Title: Saccharomyces cerevisiae DBP10 ATP-dependent RNA helicase DBP10

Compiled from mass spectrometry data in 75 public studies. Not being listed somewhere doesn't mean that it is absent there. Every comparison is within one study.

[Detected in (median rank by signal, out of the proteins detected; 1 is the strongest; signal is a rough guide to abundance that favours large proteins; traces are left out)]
* cultured cells — rank 1100 of 3400 (63 studies, middle half 860 to 1500)

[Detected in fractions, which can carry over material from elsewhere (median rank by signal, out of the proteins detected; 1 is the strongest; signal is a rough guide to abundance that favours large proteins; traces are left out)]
* cultured cells, pellet fraction (high molecular weight complexes) — rank 140 of 830 (1 study)
* cultured cells, chromatin — rank 450 of 4300 (2 studies, 360 to 540)
* cultured cells, crude membranes — rank 430 of 3500 (1 study)
* cultured cells, 78,000 g pellet — rank 560 of 2800 (1 study)
* cultured cells, mitochondria — rank 610 of 3000 (1 study)
* cultured cells, nucleus — rank 670 of 3400 (1 study)
* cultured cells, insoluble fraction — rank 670 of 3200 (2 studies, 540 to 800)
* cultured cells, ribosomes — rank 520 of 1900 (1 study)
* cultured cells, carbonate-washed membranes — rank 810 of 2900 (1 study)

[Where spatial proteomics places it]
* nucleus — yeast cells

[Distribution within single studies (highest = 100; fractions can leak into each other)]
* fractions of cultured cells: ER membranes, Rtn1 immunoisolation 100, crude membranes 79, carbonate-washed membranes 46, whole 42
* fractions of cultured cells: 78,000 g pellet 100, 24,000 g pellet 42, cytosol 34, 1,000 g pellet 31, down to 3,000 g pellet 25

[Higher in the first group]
* 37 °C for 30 min vs 25 °C — Saccharomyces cerevisiae cultures (total lysate) — 2.3x (n=3)
* 2 h recovery vs YPE growth, wild type — Saccharomyces cerevisiae cells — 1.6x (n=3)

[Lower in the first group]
* nitrogen limitation (C/N 30) vs carbon limitation — Saccharomyces cerevisiae chemostat cultures at dilution rate 0.2 per hour — 1.4x (n=2)
* nitrogen limitation (C/N 50) vs carbon limitation — Saccharomyces cerevisiae chemostat cultures at dilution rate 0.2 per hour — 1.5x (n=2)
* 42 °C for 30 min vs 25 °C, Hsf1-depleted Msn2/4-deleted cells — Saccharomyces cerevisiae anchor-away strain cells — 1.5x (n=3)
* ethanol vs glucose as carbon source, wild type — Saccharomyces cerevisiae cells — 1.5x (n=4)

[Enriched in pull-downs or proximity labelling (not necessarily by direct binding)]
* telomeric DNA bait vs control DNA bait pull-down — pull-downs with DNA baits from soluble protein extracts of wild-type Saccharomyces cerevisiae cells — 13x (n=4)
* telomeric DNA bait vs control DNA bait pull-down — pull-downs with DNA baits from soluble protein extracts of telomerase-negative (tlc1) Saccharomyces cerevisiae cells at senescence — 20x (n=4)
* telomeric DNA bait vs control DNA bait pull-down, both with RNase H and RNase A — pull-downs with DNA baits from soluble protein extracts of telomerase-negative (tlc1) Saccharomyces cerevisiae cells at senescence, incubated with RNase H and RNase A — 3x (n=3)
* Sgo1-6His-3Flag pull-down vs untagged control — affinity purifications of Sgo1-6His-3Flag from Saccharomyces cerevisiae cells arrested in benomyl vs affinity purifications from Saccharomyces cerevisiae cells arrested in benomyl — 5.3x (n=3)
* Pat1-TAP pull-down vs total extract — TAP-tag purifications from Saccharomyces cerevisiae cells vs total protein extract of Saccharomyces cerevisiae cells — 5.4x (n=3)
* eIF2A-TAP pull-down vs total lysate input — Saccharomyces cerevisiae eIF2A-TAP strain with catalytic-dead Xrn1 (D206A), grown in YPGlu medium — 4x (n=6)

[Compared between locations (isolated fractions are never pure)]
* pellet vs supernatant fraction, unstressed — high-speed sedimentation fractions of cross-linked lysate of Saccharomyces cerevisiae cells expressing Myc-tagged Tpk3 — 15x higher (n=3)
* Elo3-isolated ER membranes vs whole cell lysate — Saccharomyces cerevisiae cells expressing Elo3 bait grown in SCD complete medium — 2x lower (n=3)
* Rtn1-isolated ER membranes vs whole cell lysate — Saccharomyces cerevisiae cells expressing Rtn1 bait grown in SCD complete medium — 2.2x lower (n=3)

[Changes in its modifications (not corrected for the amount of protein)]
* S398 phosphorylation (Q12389): starvation vs exponential growth — Saccharomyces cerevisiae BY4741 cells — 15x lower (n=2)
* S400 phosphorylation (Q12389): starvation vs exponential growth — Saccharomyces cerevisiae BY4741 cells — 6.8x lower (n=2)
* T113 phosphorylation (Q12389): starvation vs exponential growth — Saccharomyces cerevisiae BY4741 cells — 2.1x lower (n=2)